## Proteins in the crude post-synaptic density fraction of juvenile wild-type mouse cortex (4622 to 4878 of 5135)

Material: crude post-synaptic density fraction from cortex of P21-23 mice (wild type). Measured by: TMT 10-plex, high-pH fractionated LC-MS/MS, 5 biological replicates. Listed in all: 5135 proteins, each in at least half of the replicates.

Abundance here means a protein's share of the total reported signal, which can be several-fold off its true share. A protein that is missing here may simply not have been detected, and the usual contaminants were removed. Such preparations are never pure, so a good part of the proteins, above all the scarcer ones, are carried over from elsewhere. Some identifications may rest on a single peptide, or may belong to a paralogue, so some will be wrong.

Rnf141 (RING finger protein 141) [Q99MB7] — 8.8 ppm, usual location: membrane
Alms1 (Centrosome-associated protein ALMS1) [Q8K4E0] — 8.8 ppm, usual location: cytoplasm and cytoskeleton
Inka2 (PAK4-inhibitor INKA2) [Q80VY2] — 8.8 ppm, usual location: nucleus
Gtf2e2 (General transcription factor IIE subunit 2) [Q9D902] — 8.8 ppm, usual location: nucleus
Aar2 (Protein AAR2 homolog) [Q9D2V5] — 8.7 ppm
Q8BN57 (Protein C3orf33 homolog) — 8.7 ppm, usual location: membrane
Plekhg3 (Pleckstrin homology domain-containing family G member 3) [Q4VAC9] — 8.7 ppm, usual location: cytoplasm and cytoskeleton
Tfe3 (Transcription factor E3) [Q64092] — 8.7 ppm, usual location: cytoplasm and cytosol
Fam163b (Protein FAM163B) [Q8BUM6] — 8.7 ppm, usual location: membrane
Trhde (Thyrotropin-releasing hormone-degrading ectoenzyme) [Q8K093] — 8.7 ppm, usual location: membrane
Ahsa2 (Activator of 90 kDa heat shock protein ATPase homolog 2) [Q8N9S3] — 8.6 ppm
Vwa5b2 (von Willebrand factor A domain-containing protein 5B2) [Q3UR50] — 8.6 ppm
Nt5c3b (7-methylguanosine phosphate-specific 5'-nucleotidase) [Q3UFY7] — 8.6 ppm, usual location: cytoplasm
Dcxr (L-xylulose reductase) [Q91X52] — 8.6 ppm, usual location: membrane and apical cell membrane
Ankrd24 (Ankyrin repeat domain-containing protein 24) [Q80VM7] — 8.6 ppm, usual location: cell membrane and cell projection
Cwc25 (Pre-mRNA-splicing factor CWC25 homolog) [Q9DBF7] — 8.6 ppm, usual location: nucleus
Neurl1 (E3 ubiquitin-protein ligase NEURL1) [Q923S6] — 8.6 ppm, usual location: cytoplasm and perinuclear region
S1pr5 (Sphingosine 1-phosphate receptor 5) [Q91X56] — 8.5 ppm, usual location: cell membrane
Mob1b (MOB kinase activator 1B) [Q8BPB0] — 8.5 ppm, usual location: cytoplasm and nucleus
Gtpbp10 (GTP-binding protein 10) [Q8K013] — 8.5 ppm, usual location: nucleus and nucleolus
Rab5if (GEL complex subunit OPTI) [Q9CQT9] — 8.5 ppm, usual location: endoplasmic reticulum and mitochondrion
Mtmr6 (Phosphatidylinositol-3,5-bisphosphate 3-phosphatase MTMR6) [Q8VE11] — 8.5 ppm, usual location: cytoplasm and endoplasmic reticulum
Vwc2 (Brorin) [Q8C8N3] — 8.5 ppm, usual location: secreted and extracellular space
Htr1a (5-hydroxytryptamine receptor 1A) [Q64264] — 8.5 ppm, usual location: cell membrane and cell projection
Sin3a (Paired amphipathic helix protein Sin3a) [Q60520] — 8.5 ppm, usual location: nucleus and nucleolus
Galnt11 (Polypeptide N-acetylgalactosaminyltransferase 11) [Q921L8] — 8.4 ppm, usual location: Golgi
Elp4 (Elongator complex protein 4) [Q9ER73] — 8.4 ppm, usual location: cytoplasm and nucleus
Map3k7 (Mitogen-activated protein kinase kinase kinase 7) [Q62073] — 8.4 ppm, usual location: cytoplasm and cell membrane
Mest (Mesoderm-specific transcript protein) [Q07646] — 8.4 ppm, usual location: endoplasmic reticulum
Trip4 (Activating signal cointegrator 1) [Q9QXN3] — 8.4 ppm, usual location: nucleus and cytoplasm
Sbk1 (Serine/threonine-protein kinase SBK1) [Q8QZX0] — 8.4 ppm, usual location: cytoplasm
Ttc1 (Tetratricopeptide repeat protein 1) [Q91Z38] — 8.4 ppm
Shtn1 (Shootin-1) [Q8K2Q9] — 8.3 ppm, usual location: perikaryon and cell projection
Rnd1 (Rho-related GTP-binding protein Rho6) [Q8BLR7] — 8.3 ppm, usual location: cell membrane and cytoplasm
Abhd17a (Alpha/beta hydrolase domain-containing protein 17A) [Q99JW1] — 8.3 ppm, usual location: cell membrane and endosome membrane
Pmvk (Phosphomevalonate kinase) [Q9D1G2] — 8.3 ppm, usual location: cytoplasm and cytosol
Ppp1r1b (Protein phosphatase 1 regulatory subunit 1B) [Q60829] — 8.3 ppm, usual location: cytoplasm
Uap1l1 (UDP-N-acetylhexosamine pyrophosphorylase-like protein 1) [Q3TW96] — 8.2 ppm
Surf6 (Surfeit locus protein 6) [P70279] — 8.2 ppm, usual location: nucleus and nucleoplasm
Ehd2 (EH domain-containing protein 2) [Q8BH64] — 8.2 ppm, usual location: cell membrane and membrane
Olig1 (Oligodendrocyte transcription factor 1) [Q9JKN5] — 8.2 ppm, usual location: nucleus
Fam120b (Constitutive coactivator of peroxisome proliferator-activated receptor gamma) [Q6RI63] — 8.2 ppm, usual location: nucleus
Abca2 (ATP-binding cassette sub-family A member 2) [P41234] — 8.2 ppm, usual location: endosome membrane and lysosome
Slc35b2 (Adenosine 3'-phospho 5'-phosphosulfate transporter 1) [Q91ZN5] — 8.2 ppm, usual location: Golgi
Ttr (Transthyretin) [P07309] — 8.2 ppm, usual location: secreted
Ctsb (Cathepsin B) [P10605] — 8.2 ppm, usual location: lysosome and melanosome
Ptprk (Receptor-type tyrosine-protein phosphatase kappa) [P35822] — 8.2 ppm, usual location: membrane
Padi2 (Protein-arginine deiminase type-2) [Q08642] — 8.1 ppm, usual location: cytoplasm
Ddx46 (Probable ATP-dependent RNA helicase DDX46) [Q569Z5] — 8.1 ppm, usual location: nucleus and cajal body
Carhsp1 (Calcium-regulated heat stable protein 1) [Q9CR86] — 8.1 ppm, usual location: cytoplasm and p-body
Rab2b (Ras-related protein Rab-2B) [P59279] — 8.1 ppm, usual location: cell membrane and endoplasmic reticulum
Sipa1 (Signal-induced proliferation-associated protein 1) [P46062] — 8.1 ppm, usual location: nucleus and cytoplasm
Psmd9 (26S proteasome non-ATPase regulatory subunit 9) [Q9CR00] — 8.1 ppm
Pex16 (Peroxisomal membrane protein PEX16) [Q91XC9] — 8 ppm, usual location: peroxisome
Ephx1 (Epoxide hydrolase 1) [Q9D379] — 8 ppm, usual location: microsome membrane and endoplasmic reticulum
Ikbkb (Inhibitor of nuclear factor kappa-B kinase subunit beta) [O88351] — 8 ppm, usual location: cytoplasm and nucleus
Adora2a (Adenosine receptor A2a) [Q60613] — 8 ppm, usual location: cell membrane
Insyn1 (Inhibitory synaptic factor 1) [Q8CD60] — 8 ppm, usual location: postsynaptic density
Cpsf1 (Cleavage and polyadenylation specificity factor subunit 1) [Q9EPU4] — 8 ppm, usual location: nucleus and nucleoplasm
Ssr4 (Translocon-associated protein subunit delta) [Q62186] — 8 ppm, usual location: endoplasmic reticulum
Farp2 (FERM, ARHGEF and pleckstrin domain-containing protein 2) [Q91VS8] — 7.9 ppm
Adam10 (Disintegrin and metalloproteinase domain-containing protein 10) [O35598] — 7.9 ppm, usual location: cell membrane and Golgi
Tex10 (Testis-expressed protein 10) [Q3URQ0] — 7.9 ppm, usual location: nucleus and nucleolus
Dpm3 (Dolichol-phosphate mannosyltransferase subunit 3) [Q9D1Q4] — 7.9 ppm, usual location: endoplasmic reticulum
Kcnh7 (Voltage-gated inwardly rectifying potassium channel KCNH7) [Q9ER47] — 7.9 ppm, usual location: cell membrane
Nup188 (Nucleoporin NUP188) [Q6ZQH8] — 7.9 ppm, usual location: nucleus and nuclear pore complex
Qtrt1 (Queuine tRNA-ribosyltransferase catalytic subunit 1) [Q9JMA2] — 7.9 ppm, usual location: cytoplasm and mitochondrion
Ift74 (Intraflagellar transport protein 74 homolog) [Q8BKE9] — 7.9 ppm, usual location: cell projection and cilium
Sema4b (Semaphorin-4B) [Q62179] — 7.9 ppm, usual location: membrane
Mterf4 (Transcription termination factor 4, mitochondrial) [Q8BVN4] — 7.9 ppm, usual location: mitochondrion
Ethe1 (Persulfide dioxygenase ETHE1, mitochondrial) [Q9DCM0] — 7.9 ppm, usual location: cytoplasm and nucleus
Lrp4 (Low-density lipoprotein receptor-related protein 4) [Q8VI56] — 7.9 ppm, usual location: cell membrane
Samd1 (Sterile alpha motif domain-containing protein 1) [D3YXK1] — 7.8 ppm, usual location: nucleus and chromosome
Mbtps2 (Membrane-bound transcription factor site-2 protease) [Q8CHX6] — 7.8 ppm, usual location: membrane and cytoplasm
Adnp (Activity-dependent neuroprotector homeobox protein) [Q9Z103] — 7.8 ppm, usual location: nucleus and chromosome
Ambra1 (Activating molecule in BECN1-regulated autophagy protein 1) [A2AH22] — 7.8 ppm, usual location: endoplasmic reticulum and cytoplasm
Pex3 (Peroxisomal biogenesis factor 3) [Q9QXY9] — 7.8 ppm, usual location: peroxisome
Prkcsh (Glucosidase 2 subunit beta) [O08795] — 7.8 ppm, usual location: endoplasmic reticulum
Tnrc6c (Trinucleotide repeat-containing gene 6C protein) [Q3UHC0] — 7.7 ppm
Srsf6 (Serine/arginine-rich splicing factor 6) [Q3TWW8] — 7.7 ppm, usual location: nucleus
Arl5a (ADP-ribosylation factor-like protein 5A) [Q80ZU0] — 7.7 ppm
Galnt1 (Polypeptide N-acetylgalactosaminyltransferase 1) [O08912] — 7.7 ppm, usual location: Golgi and secreted
Tdrd7 (Tudor domain-containing protein 7) [Q8K1H1] — 7.7 ppm, usual location: cytoplasm
Rexo4 (RNA exonuclease 4) [Q6PAQ4] — 7.7 ppm, usual location: nucleus and nucleolus
Igfbp5 (Insulin-like growth factor-binding protein 5) [Q07079] — 7.7 ppm, usual location: secreted and cytoplasm
Gal3st3 (Galactose-3-O-sulfotransferase 3) [P61315] — 7.7 ppm, usual location: Golgi
Nsun2 (RNA cytosine C(5)-methyltransferase NSUN2) [Q1HFZ0] — 7.7 ppm, usual location: nucleus and nucleolus
Pgap4 (GPI-N-acetylgalactosamine transferase PGAP4) [Q91YV9] — 7.6 ppm, usual location: Golgi
Man2a1 (Alpha-mannosidase 2) [P27046] — 7.6 ppm, usual location: Golgi
Pfdn2 (Prefoldin subunit 2) [O70591] — 7.6 ppm, usual location: nucleus and cytoplasm
Trmt1l (tRNA (guanine(27)-N(2))-dimethyltransferase) [A2RSY6] — 7.6 ppm, usual location: nucleus and nucleolus
Smarcd1 (SWI/SNF-related matrix-associated actin-dependent regulator of chromatin subfamily D member 1) [Q61466] — 7.6 ppm, usual location: nucleus
Atg5 (Autophagy protein 5) [Q99J83] — 7.6 ppm, usual location: cytoplasm and preautophagosomal structure membrane
Jam2 (Junctional adhesion molecule B) [Q9JI59] — 7.6 ppm, usual location: cell membrane and cell junction
Rpgr (X-linked retinitis pigmentosa GTPase regulator) [Q9R0X5] — 7.5 ppm, usual location: Golgi and cytoplasm
Rnf31 (E3 ubiquitin-protein ligase RNF31) [Q924T7] — 7.5 ppm, usual location: cytoplasm
Msra (Mitochondrial peptide methionine sulfoxide reductase) [Q9D6Y7] — 7.5 ppm, usual location: mitochondrion and cytoplasm
Bcl7b (B-cell CLL/lymphoma 7 protein family member B) [Q921K9] — 7.5 ppm
Ttyh2 (Protein tweety homolog 2) [Q3TH73] — 7.5 ppm, usual location: cell membrane
Ephb1 (Ephrin type-B receptor 1) [Q8CBF3] — 7.5 ppm, usual location: cell membrane and early endosome membrane
Uqcc1 (Ubiquinol-cytochrome c reductase complex assembly factor 1) [Q9CWU6] — 7.4 ppm, usual location: mitochondrion and cytoplasmic vesicle
Rab23 (Ras-related protein Rab-23) [P35288] — 7.4 ppm, usual location: cell membrane and cytoplasm
Plekhb2 (Pleckstrin homology domain-containing family B member 2) [Q9QZC7] — 7.4 ppm, usual location: recycling endosome membrane
Glcci1 (Glucocorticoid-induced transcript 1 protein) [Q8K3I9] — 7.4 ppm
Myrf (Myelin regulatory factor) [Q3UR85] — 7.4 ppm, usual location: endoplasmic reticulum and nucleus
Lsm12 (Protein LSM12) [Q9D0R8] — 7.4 ppm, usual location: cytoplasm
Klhl7 (Kelch-like protein 7) [Q8BUL5] — 7.4 ppm, usual location: nucleus and cytoplasm
Mapk8ip2 (C-Jun-amino-terminal kinase-interacting protein 2) [Q9ERE9] — 7.4 ppm, usual location: cytoplasm
Polr1d (DNA-directed RNA polymerases I and III subunit RPAC2) [P97304] — 7.4 ppm, usual location: nucleus and nucleolus
Pdgfrb (Platelet-derived growth factor receptor beta) [P05622] — 7.4 ppm, usual location: cell membrane and cytoplasmic vesicle
Ssrp1 (FACT complex subunit SSRP1) [Q08943] — 7.4 ppm, usual location: nucleus and chromosome
Anapc2 (Anaphase-promoting complex subunit 2) [Q8BZQ7] — 7.4 ppm
Chpf (Chondroitin sulfate synthase 2) [Q6IQX7] — 7.4 ppm, usual location: Golgi and cytoplasm
Naprt (Nicotinate phosphoribosyltransferase) [Q8CC86] — 7.4 ppm, usual location: cytoplasm and cytosol
Pex12 (Peroxisome assembly protein 12) [Q8VC48] — 7.4 ppm, usual location: peroxisome
H2az1 (Histone H2A.Z) [P0C0S6] — 7.4 ppm, usual location: nucleus and chromosome
Smad3 (Mothers against decapentaplegic homolog 3) [Q8BUN5] — 7.3 ppm, usual location: cytoplasm and nucleus
Trrap (Transformation/transcription domain-associated protein) [Q80YV3] — 7.3 ppm, usual location: nucleus
Rab26 (Ras-related protein Rab-26) [Q504M8] — 7.3 ppm, usual location: cytoplasmic vesicle and secretory vesicle membrane
Arl4c (ADP-ribosylation factor-like protein 4C) [P61208] — 7.3 ppm, usual location: cell projection and filopodium
Hltf (Helicase-like transcription factor) [Q6PCN7] — 7.3 ppm, usual location: cytoplasm and nucleus
Smu1 (WD40 repeat-containing protein SMU1) [Q3UKJ7] — 7.3 ppm, usual location: cytoplasm and nucleus
Vma21 (Vacuolar ATPase assembly integral membrane protein Vma21) [Q78T54] — 7.3 ppm, usual location: endoplasmic reticulum and cytoplasmic vesicle
Ric8b (Chaperone Ric-8B) [Q80XE1] — 7.3 ppm, usual location: cytoplasm and cell cortex
Noct (Nocturnin) [O35710] — 7.3 ppm, usual location: cytoplasm and nucleus
Spred3 (Sprouty-related, EVH1 domain-containing protein 3) [Q6P6N5] — 7.3 ppm, usual location: cell membrane
Eif2b4 (Translation initiation factor eIF2B subunit delta) [Q61749] — 7.3 ppm, usual location: cytoplasm and cytosol
Snx14 (Sorting nexin-14) [Q8BHY8] — 7.3 ppm, usual location: lysosome and late endosome membrane
Met (Hepatocyte growth factor receptor) [P16056] — 7.3 ppm, usual location: membrane
Sike1 (Suppressor of IKBKE 1) [Q9CPR7] — 7.3 ppm, usual location: cytoplasm
Ncoa2 (Nuclear receptor coactivator 2) [Q61026] — 7.2 ppm, usual location: nucleus
Mtrf1 (Peptide chain release factor 1, mitochondrial) [Q8K126] — 7.2 ppm, usual location: mitochondrion
Arl10 (ADP-ribosylation factor-like protein 10) [Q9QXJ4] — 7.2 ppm
Dusp14 (Dual specificity protein phosphatase 14) [Q9JLY7] — 7.2 ppm
Phlpp1 (PH domain leucine-rich repeat-containing protein phosphatase 1) [Q8CHE4] — 7.2 ppm, usual location: cytoplasm and membrane
Akt1s1 (Proline-rich AKT1 substrate 1) [Q9D1F4] — 7.2 ppm, usual location: cytoplasm and cytosol
Psmb10 (Proteasome subunit beta type-10) [O35955] — 7.2 ppm, usual location: cytoplasm and nucleus
Ttbk2 (Tau-tubulin kinase 2) [Q3UVR3] — 7.2 ppm, usual location: cell projection and cilium
Gaa (Lysosomal alpha-glucosidase) [P70699] — 7.2 ppm, usual location: lysosome
Reep1 (Receptor expression-enhancing protein 1) [Q8BGH4] — 7.2 ppm, usual location: membrane and mitochondrion
Spns2 (Sphingosine-1-phosphate transporter SPNS2) [Q91VM4] — 7.2 ppm, usual location: cell membrane and endosome membrane
Pelp1 (Proline-, glutamic acid- and leucine-rich protein 1) [Q9DBD5] — 7.2 ppm, usual location: nucleus and nucleolus
Pard6b (Partitioning defective 6 homolog beta) [Q9JK83] — 7.2 ppm, usual location: cytoplasm and cell membrane
Cep104 (Centrosomal protein of 104 kDa) [Q80V31] — 7.2 ppm, usual location: cell projection and cilium
Cnih3 (Protein cornichon homolog 3) [Q6ZWS4] — 7.1 ppm, usual location: postsynaptic cell membrane
Depdc5 (GATOR1 complex protein DEPDC5) [P61460] — 7.1 ppm, usual location: lysosome and cytoplasm
Ift172 (Intraflagellar transport protein 172 homolog) [Q6VH22] — 7.1 ppm, usual location: cell projection and cilium
Rbck1 (RanBP-type and C3HC4-type zinc finger-containing protein 1) [Q9WUB0] — 7.1 ppm
Pld2 (Phospholipase D2) [P97813] — 7.1 ppm, usual location: cell membrane
Unc5b (Netrin receptor UNC5B) [Q8K1S3] — 7.1 ppm, usual location: cell membrane and membrane raft
Kiaa2013 (Uncharacterized protein KIAA2013) [Q91X21] — 7.1 ppm, usual location: membrane
Adgra3 (Adhesion G protein-coupled receptor A3) [Q7TT36] — 7.1 ppm, usual location: membrane
Pigb (GPI alpha-1,2-mannosyltransferase 3) [Q9JJQ0] — 7.1 ppm, usual location: endoplasmic reticulum
Prpf4 (U4/U6 small nuclear ribonucleoprotein Prp4) [Q9DAW6] — 7.1 ppm, usual location: nucleus
Pepd (Xaa-Pro dipeptidase) [Q11136] — 7.1 ppm
Limk2 (LIM domain kinase 2) [O54785] — 7.1 ppm, usual location: cytoplasm and cytoskeleton
Osgepl1 (tRNA N6-adenosine threonylcarbamoyltransferase, mitochondrial) [Q6PEB4] — 7.1 ppm, usual location: mitochondrion
Dynlt3 (Dynein light chain Tctex-type 3) [P56387] — 7.1 ppm, usual location: nucleus and cytoplasm
Ythdf1 (YTH domain-containing family protein 1) [P59326] — 7 ppm, usual location: cytoplasm and p-body
Zyg11b (Protein zyg-11 homolog B) [Q3UFS0] — 7 ppm
Arhgef18 (Rho guanine nucleotide exchange factor 18) [Q6P9R4] — 7 ppm, usual location: cytoplasm and cytoskeleton
Zdhhc14 (Palmitoyltransferase ZDHHC14) [Q8BQQ1] — 7 ppm, usual location: endoplasmic reticulum and Golgi
Abcg2 (Broad substrate specificity ATP-binding cassette transporter ABCG2) [Q7TMS5] — 7 ppm, usual location: cell membrane and apical cell membrane
Foxo1 (Forkhead box protein O1) [Q9R1E0] — 7 ppm, usual location: cytoplasm and nucleus
Folh1 (Glutamate carboxypeptidase 2) [O35409] — 7 ppm, usual location: cell membrane
Smc6 (Structural maintenance of chromosomes protein 6) [Q924W5] — 7 ppm, usual location: nucleus and chromosome
Coch (Cochlin) [Q62507] — 7 ppm, usual location: secreted and extracellular space
Il1rapl2 (X-linked interleukin-1 receptor accessory protein-like 2) [Q9ERS6] — 7 ppm, usual location: membrane
Eid2 (EP300-interacting inhibitor of differentiation 2) [Q6X7S9] — 6.9 ppm, usual location: nucleus
Hnrnph1 (Heterogeneous nuclear ribonucleoprotein H) [O35737] — 6.9 ppm, usual location: nucleus and nucleoplasm
Atp23 (Mitochondrial inner membrane protease ATP23 homolog) [Q9CWQ3] — 6.9 ppm
Rab40c (Ras-related protein Rab-40C) [Q8VHQ4] — 6.9 ppm, usual location: cell membrane and cytoplasm
Marchf7 (E3 ubiquitin-protein ligase MARCHF7) [Q9WV66] — 6.9 ppm, usual location: cytoplasm
Kif16b (Kinesin-like protein KIF16B) [B1AVY7] — 6.9 ppm, usual location: cytoplasm and cytoskeleton
Cab39l (Calcium-binding protein 39-like) [Q9DB16] — 6.9 ppm
Samd4a (Protein Smaug homolog 1) [Q8CBY1] — 6.9 ppm, usual location: cytoplasm and cell projection
Sez6l2 (Seizure 6-like protein 2) [Q4V9Z5] — 6.9 ppm, usual location: cell membrane and endoplasmic reticulum
Epb41l5 (Band 4.1-like protein 5) [Q8BGS1] — 6.9 ppm, usual location: cytoplasm and cell junction
Q922M7 (Ashwin) — 6.9 ppm, usual location: nucleus
Rbms3 (RNA-binding motif, single-stranded-interacting protein 3) [Q8BWL5] — 6.9 ppm, usual location: cytoplasm
Npr2 (Atrial natriuretic peptide receptor 2) [Q6VVW5] — 6.9 ppm, usual location: cell membrane
Rassf5 (Ras association domain-containing protein 5) [Q5EBH1] — 6.9 ppm, usual location: cytoplasm and cytoskeleton
Rapgef5 (Rap guanine nucleotide exchange factor 5) [Q8C0Q9] — 6.9 ppm, usual location: nucleus
Galnt18 (Polypeptide N-acetylgalactosaminyltransferase 18) [Q8K1B9] — 6.9 ppm, usual location: Golgi
Dennd2a (DENN domain-containing protein 2A) [Q8C4S8] — 6.9 ppm, usual location: cytoplasm and cytoskeleton
Epha10 (Ephrin type-A receptor 10) [Q8BYG9] — 6.8 ppm, usual location: cell membrane
Gjc2 (Gap junction gamma-2 protein) [Q8BQU6] — 6.8 ppm, usual location: cell membrane and cell junction
Rusc2 (AP-4 complex accessory subunit RUSC2) [Q80U22] — 6.8 ppm, usual location: cytoplasm and cytosol
Ivns1abp (Influenza virus NS1A-binding protein homolog) [Q920Q8] — 6.8 ppm, usual location: cytoplasm and cytoskeleton
Nfkb1 (Nuclear factor NF-kappa-B p105 subunit) [P25799] — 6.8 ppm, usual location: cytoplasm and nucleus
Lysmd2 (LysM and putative peptidoglycan-binding domain-containing protein 2) [Q9D7V2] — 6.8 ppm
Kiaa0232 (Uncharacterized protein KIAA0232) [Q80U59] — 6.8 ppm
Ip6k1 (Inositol hexakisphosphate kinase 1) [Q6PD10] — 6.8 ppm, usual location: cytoplasm and nucleus
Cwf19l1 (CWF19-like protein 1) [Q8CI33] — 6.8 ppm
Smad2 (Mothers against decapentaplegic homolog 2) [Q62432] — 6.8 ppm, usual location: cytoplasm and nucleus
Sarnp (SAP domain-containing ribonucleoprotein) [Q9D1J3] — 6.8 ppm, usual location: nucleus
Cdk5rap2 (CDK5 regulatory subunit-associated protein 2) [Q8K389] — 6.8 ppm, usual location: cytoplasm and cytoskeleton
Wdtc1 (WD and tetratricopeptide repeats protein 1) [Q80ZK9] — 6.8 ppm
Nkd1 (Protein naked cuticle homolog 1) [Q99MH6] — 6.8 ppm, usual location: cell membrane and cytoplasm
Fbxl2 (F-box/LRR-repeat protein 2) [Q8BH16] — 6.8 ppm, usual location: membrane
Ctsa (Lysosomal protective protein) [P16675] — 6.8 ppm, usual location: lysosome
Ttc27 (Tetratricopeptide repeat protein 27) [Q8CD92] — 6.8 ppm
Naa10 (N-alpha-acetyltransferase 10) [Q9QY36] — 6.8 ppm, usual location: cytoplasm and nucleus
Mgat5b (Alpha-1,6-mannosylglycoprotein 6-beta-N-acetylglucosaminyltransferase B) [Q765H6] — 6.7 ppm, usual location: Golgi
Csmd3 (CUB and sushi domain-containing protein 3) [Q80T79] — 6.7 ppm, usual location: cell membrane
Ppfibp2 (Liprin-beta-2) [O35711] — 6.7 ppm
Des (Desmin) [P31001] — 6.7 ppm, usual location: cytoplasm and myofibril
Txnrd2 (Thioredoxin reductase 2, mitochondrial) [Q9JLT4] — 6.7 ppm, usual location: mitochondrion
Gjb1 (Gap junction beta-1 protein) [P28230] — 6.7 ppm, usual location: cell membrane and cell junction
Gorab (RAB6-interacting golgin) [Q8BRM2] — 6.7 ppm, usual location: cytoplasm and Golgi
Pip5k1b (Phosphatidylinositol 4-phosphate 5-kinase type-1 beta) [P70181] — 6.7 ppm, usual location: cytoplasm and cytosol
Rabif (Guanine nucleotide exchange factor MSS4) [Q91X96] — 6.7 ppm
Qpctl (Glutaminyl-peptide cyclotransferase-like protein) [Q8BH73] — 6.7 ppm, usual location: Golgi
Tor1aip1 (Torsin-1A-interacting protein 1) [Q921T2] — 6.7 ppm, usual location: nucleus
Prpf40a (Pre-mRNA-processing factor 40 homolog A) [Q9R1C7] — 6.7 ppm, usual location: nucleus
Rap1b (Ras-related protein Rap-1b) [Q99JI6] — 6.7 ppm, usual location: cell membrane and cytoplasm
Samd14 (Sterile alpha motif domain-containing protein 14) [Q8K070] — 6.6 ppm
Ptdss2 (Phosphatidylserine synthase 2) [Q9Z1X2] — 6.6 ppm, usual location: endoplasmic reticulum and membrane
Tm6sf1 (Transmembrane 6 superfamily member 1) [P58749] — 6.6 ppm, usual location: lysosome
Slc7a5 (Large neutral amino acids transporter small subunit 1) [Q9Z127] — 6.6 ppm, usual location: apical cell membrane and cell membrane
Pafah1b3 (Platelet-activating factor acetylhydrolase IB subunit alpha1) [Q61205] — 6.6 ppm, usual location: cytoplasm
Commd3 (COMM domain-containing protein 3) [Q63829] — 6.6 ppm, usual location: cytoplasm and nucleus
Adam9 (Disintegrin and metalloproteinase domain-containing protein 9) [Q61072] — 6.6 ppm, usual location: cell membrane
Erg28 (Ergosterol biosynthetic protein 28 homolog) [Q9ERY9] — 6.6 ppm, usual location: endoplasmic reticulum
Birc2 (Baculoviral IAP repeat-containing protein 2) [Q62210] — 6.6 ppm, usual location: cytoplasm and nucleus
Lrrc4c (Leucine-rich repeat-containing protein 4C) [Q8C031] — 6.6 ppm, usual location: postsynaptic cell membrane
Adra1a (Alpha-1A adrenergic receptor) [P97718] — 6.6 ppm, usual location: nucleus and cell membrane
Fkrp (Ribitol 5-phosphate transferase FKRP) [Q8CG64] — 6.6 ppm, usual location: Golgi and secreted
Cspp1 (Centrosome and spindle pole associated protein 1) [B2RX88] — 6.6 ppm, usual location: cytoplasm and cytoskeleton
Anapc4 (Anaphase-promoting complex subunit 4) [Q91W96] — 6.6 ppm, usual location: nucleus
Ralbp1 (RalA-binding protein 1) [Q62172] — 6.5 ppm, usual location: cell membrane and cytoplasm
Nop58 (Nucleolar protein 58) [Q6DFW4] — 6.5 ppm, usual location: nucleus and nucleolus
Crhbp (Corticotropin-releasing factor-binding protein) [Q60571] — 6.5 ppm, usual location: secreted
Gulp1 (PTB domain-containing engulfment adapter protein 1) [Q8K2A1] — 6.5 ppm, usual location: cytoplasm
Suco (SUN domain-containing ossification factor) [Q8C341] — 6.5 ppm, usual location: rough endoplasmic reticulum membrane
Mid2 (Probable E3 ubiquitin-protein ligase MID2) [Q9QUS6] — 6.5 ppm, usual location: cytoplasm and cytoskeleton
Bcas2 (Pre-mRNA-splicing factor SPF27) [Q9D287] — 6.5 ppm, usual location: nucleus and nucleolus
Cops5 (COP9 signalosome complex subunit 5) [O35864] — 6.5 ppm, usual location: cytoplasm and cytosol
Pcdh15 (Protocadherin-15) [Q99PJ1] — 6.5 ppm, usual location: cell membrane and secreted
Mtss1 (Protein MTSS 1) [Q8R1S4] — 6.5 ppm, usual location: cytoplasm and cytoskeleton
Stard3 (StAR-related lipid transfer protein 3) [Q61542] — 6.5 ppm, usual location: late endosome membrane
Ptprm (Receptor-type tyrosine-protein phosphatase mu) [P28828] — 6.4 ppm, usual location: cell membrane
Polr2l (DNA-directed RNA polymerases I, II, and III subunit RPABC5) [P62876] — 6.4 ppm, usual location: nucleus and nucleolus
Xrcc1 (DNA repair protein XRCC1) [Q60596] — 6.4 ppm, usual location: nucleus and chromosome
Akr1b1 (Aldo-keto reductase family 1 member B1) [P45376] — 6.4 ppm, usual location: cytoplasm
Pja2 (E3 ubiquitin-protein ligase Praja-2) [Q80U04] — 6.4 ppm, usual location: cytoplasm and cell membrane
Ppp4r1 (Serine/threonine-protein phosphatase 4 regulatory subunit 1) [Q8K2V1] — 6.4 ppm
Dnaaf10 (Dynein axonemal assembly factor 10) [Q8BGF3] — 6.4 ppm, usual location: dynein axonemal particle
Gba1 (Lysosomal acid glucosylceramidase) [P17439] — 6.4 ppm, usual location: lysosome
Amfr (E3 ubiquitin-protein ligase AMFR) [Q9R049] — 6.4 ppm, usual location: endoplasmic reticulum
Atf2 (Cyclic AMP-dependent transcription factor ATF-2) [P16951] — 6.4 ppm, usual location: nucleus and cytoplasm
Gpaa1 (GPI-anchor transamidase component GPAA1) [Q9WTK3] — 6.4 ppm, usual location: endoplasmic reticulum
Megf8 (Multiple epidermal growth factor-like domains protein 8) [P60882] — 6.4 ppm, usual location: membrane
Ybx1 (Y-box-binding protein 1) [P62960] — 6.4 ppm, usual location: cytoplasm and nucleus
Ankrd46 (Ankyrin repeat domain-containing protein 46) [Q8BTZ5] — 6.4 ppm, usual location: membrane
Cep350 (Centrosome-associated protein 350) [E9Q309] — 6.4 ppm, usual location: cytoplasm and cytoskeleton
Vwc2l (von Willebrand factor C domain-containing protein 2-like) [Q505H4] — 6.3 ppm, usual location: secreted and synapse